# Metabolite changes in Corydalis yanhusuo son bulbs from expansion to maturity

Son bulbs of Corydalis yanhusuo grow from axillary buds on rhizomes and, like the mother bulb, accumulate medicinal benzylisoquinoline alkaloids. Field-grown son bulbs collected at maturity in late April were compared with bulbs collected during expansion three weeks earlier. Whole freeze-dried bulbs were profiled by targeted LC-MS/MS in positive ion mode.

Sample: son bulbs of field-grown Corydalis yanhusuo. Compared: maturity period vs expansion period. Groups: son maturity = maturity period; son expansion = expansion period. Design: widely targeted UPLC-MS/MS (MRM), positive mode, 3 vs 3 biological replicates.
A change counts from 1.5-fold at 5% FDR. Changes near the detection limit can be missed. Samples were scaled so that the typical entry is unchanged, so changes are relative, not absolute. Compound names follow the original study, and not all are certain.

Of 381 compounds tested, 65 were higher and 103 lower in “son maturity” than in “son expansion”.

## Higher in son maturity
metabolite	factor	replicates agreeing	q
2-Methoxy-4-vinylphenol	16x	3/3	0.0001
Oxyepiberberine (tentative)	9.2x	3/3	9e-05
Succinyladenosine	7.4x	3/3	0.0001
Lyciumamide C	7.4x	3/3	0.004
Deoxyadenosine	6x	3/3	9e-05
Acetylcholine	5.9x	3/3	0.0001
Oxoglaucine (tentative)	5.5x	3/3	0.0004
Methylsynephrine	5.4x	3/3	0.0004
Pyridoxine	5.2x	3/3	0.0001
L-Dopa	5.1x	3/3	0.001
Hyperoside (tentative)	4.9x	3/3	0.01
Capnoidine (tentative)	4.6x	3/3	0.006
Stachydrine	4.4x	3/3	0.0006
Longistylumphylline A	4.4x	3/3	5e-05
Corytenchirine	4.2x	3/3	0.0004
Apigenin 7-O-glucuronide (tentative)	3.9x	3/3	0.003
Baicalin (tentative)	3.6x	3/3	0.05
LPC 17:1	3.5x	3/3	0.001
cis-Zeatin-7-N-glucoside	3.4x	3/3	0.0002
Glutamine	3.4x	3/3	0.0004
Trigonelline	3.4x	3/3	0.0002
LPC 15:0	3.3x	3/3	0.0001
Lysine	3.2x	3/3	0.0004
N-Benzylidenemethylamine	3.1x	3/3	0.0005
Isoquercitrin (tentative)	3.1x	3/3	0.05
Dihydrokaempferol 3-O-glucoside	3.1x	3/3	0.05
Leucyl-phenylalanine	3.1x	3/3	0.004
2-(Dimethylamino)guanosine (tentative)	3x	3/3	0.0006
N6-(2-Hydroxyethyl)adenosine (tentative)	3x	3/3	0.0004
Dihydrozeatin	3x	3/3	0.01
Corycavidine	2.8x	3/3	0.0004
Phenylalanine	2.7x	3/3	0.0003
Methoxyindoleacetic acid	2.6x	3/3	0.02
Naphthisoxazol A	2.6x	3/3	0.002
Cyclanoline (tentative)	2.6x	3/3	0.006
3-Indoleacrylic acid	2.6x	3/3	0.002
Biotin	2.6x	3/3	0.002
1-Methoxyindole-3-acetamide	2.6x	3/3	0.004
Pantothenic acid	2.6x	3/3	0.0001
3-Amino-2-naphthoic acid	2.5x	3/3	0.005
MG 18:1	2.5x	3/3	0.004
Protopine	2.4x	3/3	0.03
Quercitrin	2.4x	3/3	0.05
Threonine	2.4x	3/3	0.0003
Hexadecyl ethanolamine	2.3x	3/3	0.005
N-Acetylglucosamine	2.3x	3/3	0.0004
N-Acetylgalactosamine	2.3x	3/3	0.001
7-Formyldehydroglaucine	2.2x	3/3	0.0006
dAMP	2.2x	3/3	0.002
Pipecolic acid	2.2x	3/3	0.04
Pyridoxine-5'-O-glucoside	2.2x	3/3	0.0003
8-Oxyberberine (tentative)	2.1x	3/3	0.004
Epiberberine	2.1x	3/3	0.002
Methionine sulfoxide	2.1x	3/3	0.0004
LPC 16:2	2x	3/3	0.004
Histidinol	2x	3/3	0.0003
Methyl 3-aminopropanoate	2x	3/3	0.002
Cycloleucine	2x	3/3	0.05
Homoserine	2x	3/3	0.002
Lyciumamide A	2x	3/3	0.001
4-Hydroxy-5-(2-oxo-1-pyrrolidinyl)benzoic acid	2x	3/3	0.0007
Grossamide	2x	3/3	0.001
Linarin	1.9x	3/3	0.05
MG 18:2 glucoside	1.9x	3/3	0.02
2-Aminoisobutyric acid	1.9x	3/3	0.002

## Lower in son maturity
metabolite	factor	replicates agreeing	q
NMN	240x	3/3	0.02
Norcoclaurine-6-O-glucoside	19x	3/3	8e-06
Higenamine	16x	3/3	0.0003
Tetrahydroprotopapaverine (tentative)	13x	3/3	0.0003
8,14-Dihydroflavinantine (tentative)	11x	3/3	0.0004
PC 18:1_9:0;O	11x	3/3	0.003
Protosinomenine	11x	3/3	0.0006
Dehassiline (tentative)	11x	3/3	0.0004
Quercetin 3-O-(4''-O-glucosyl)rhamnoside (tentative)	10x	3/3	5e-05
MG 18:3	9.2x	3/3	0.0004
Serotonin (tentative)	8.3x	3/3	0.0001
Tyramine	8.1x	3/3	5e-05
Threose	8.1x	3/3	0.0001
N-Hydroxytryptamine (tentative)	8x	3/3	9e-05
Phenylethanolamine	8x	3/3	5e-05
Quercetin 7-O-rutinoside (tentative)	7.6x	3/3	0.0001
Quercetin 3-O-glucoside-7-O-rhamnoside (tentative)	6.7x	3/3	0.0007
Quercetin 3-O-neohesperidoside (tentative)	6.7x	3/3	0.005
Myricarborin	6.6x	3/3	0.0002
Reticuline (tentative)	6.1x	3/3	8e-05
Plantainoside A	5.9x	3/3	0.0001
Putrescine	5.8x	3/3	0.0001
Agmatine	5.4x	3/3	0.0002
Kaempferol 3-O-rutinoside-7-O-glucoside	5.3x	3/3	0.0002
N-Methylcoclaurine	4.7x	3/3	5e-05
Bulbocapnine	4.6x	3/3	0.02
Isocorydine (tentative)	4.6x	3/3	0.0004
Dehydrodiscretamine (tentative)	4.5x	3/3	5e-05
Fortunine (tentative)	4.5x	3/3	5e-05
N-Acetylputrescine	4.3x	3/3	0.0003
Guanine	4.2x	3/3	0.0006
N-Feruloyltryptamine	4.1x	3/3	0.0007
Norchelerythrine (tentative)	4.1x	3/3	0.01
Quercetin 3-O-rutinoside-7-O-glucoside (tentative)	4.1x	3/3	0.01
Methylcoclaurine	4.1x	3/3	0.0001
N-trans-Feruloyl-3'-O-methyldopamine (tentative)	4x	3/3	0.0006
N-Feruloyl-3-methoxytyramine (tentative)	3.9x	3/3	0.0007
N-cis-Feruloyl-3'-O-methyldopamine (tentative)	3.9x	3/3	0.0006
Lirioferine (tentative)	3.8x	3/3	0.001
Dihydrochelerythrine	3.7x	3/3	0.008
MG 18:2	3.7x	3/3	0.0002
Dihydrosanguinarine (tentative)	3.6x	3/3	0.02
LPE 16:1	3.5x	3/3	0.02
Bernumidine	3.3x	3/3	0.0003
5-Hydroxymethylfurfural	3.2x	3/3	0.005
Cimicifugamide	3.2x	3/3	0.002
Cadaverine	3.2x	3/3	0.0004
Armepavine (tentative)	3.1x	3/3	0.001
Isonicotinic acid	3.1x	3/3	0.004
Erysotramidine (tentative)	3.1x	3/3	0.0006
N',N''-Diferuloylspermidine	3.1x	3/3	0.004
Nicotinic acid	3x	3/3	0.003
Sinomenine	2.9x	3/3	0.002
Huangjinjian	2.7x	3/3	0.0009
Cycloxyisoschelhammericine (tentative)	2.7x	3/3	0.0008
Tetrahydrocorysamine (tentative)	2.7x	3/3	0.0002
Glycerophosphocholine	2.6x	3/3	0.002
Corytuberine	2.5x	3/3	0.0005
Feruloylspermidine	2.5x	3/3	0.006
2-Amino-3-methoxybenzoic acid	2.5x	3/3	0.004
Zarzissine	2.5x	3/3	0.0006
Stepholidine (tentative)	2.5x	3/3	0.0003
Norisocorydine (tentative)	2.5x	3/3	0.0004
Vanillylamine	2.4x	3/3	0.05
N-(4'-O-glycosyl)-feruloyl agmatine	2.4x	3/3	0.0007
Ornithine	2.3x	3/3	0.0006
Adenine	2.3x	3/3	0.002
Hypoxanthine	2.3x	3/3	0.01
N-Methylcalycinine	2.2x	3/3	0.04
Sinapoylagmatine	2.2x	3/3	0.009
Lotusine	2.2x	3/3	0.0003
Magnocurarine	2.1x	3/3	0.0007
Isoboldine (tentative)	2.1x	3/3	0.001
Scoulerine (tentative)	2.1x	3/3	0.0007
Boldine (tentative)	2.1x	3/3	0.004
Norlotusine	2.1x	3/3	0.03
Homomethionine	2x	3/3	0.006
LPE 14:0	2x	3/3	0.02
Methionine	2x	3/3	0.02
Dhurrin-6'-O-glucoside	2x	3/3	0.02
LPC 14:0	1.9x	3/3	0.006
Pyridoxal	1.9x	3/3	0.004
Codamine (tentative)	1.9x	3/3	0.02
Caffeoylagmatine	1.9x	3/3	0.01
LPE 15:1	1.9x	3/3	0.02
Candicine	1.8x	3/3	0.003
Nicotinic acid adenine dinucleotide	1.8x	3/3	0.003
Homocitrulline	1.8x	3/3	0.004
2-Phenylethanol	1.8x	3/3	0.02
3',6-Dihydroxy-4',7-dimethoxyl-N,N-dimethyltetrahydroisoquinoline (tentative)	1.8x	3/3	0.005
Phosphocholine	1.7x	3/3	0.05
Benzamide	1.7x	3/3	0.02
Glycyl-isoleucine (tentative)	1.7x	3/3	0.05
Phenethylamine	1.7x	3/3	0.007
Synephrine	1.7x	3/3	0.006
Cyclo(Ala-Gly)	1.7x	3/3	0.02
Apoglaziovine	1.6x	3/3	0.05
Norcorydine	1.6x	3/3	0.02
Nobiletin	1.6x	3/3	0.04
LPE 18:3	1.6x	3/3	0.002
LPE 15:0	1.6x	3/3	0.04
Thymidine	1.5x	3/3	0.009
5-Aminoimidazole ribonucleotide	1.5x	3/3	0.03

Intermediates of early benzylisoquinoline biosynthesis, including norcoclaurine-6-O-glucoside, higenamine, N-methylcoclaurine, reticuline and protosinomenine, fall at maturity, together with several quercetin glycosides and amines such as tyramine and putrescine. Other quercetin glycosides, hyperoside and isoquercitrin, rise, as do oxidized alkaloids such as oxyepiberberine and oxoglaucine. Many compounds give lower signal overall in mature son bulbs, which may partly reflect dilution of dry mass by storage reserves.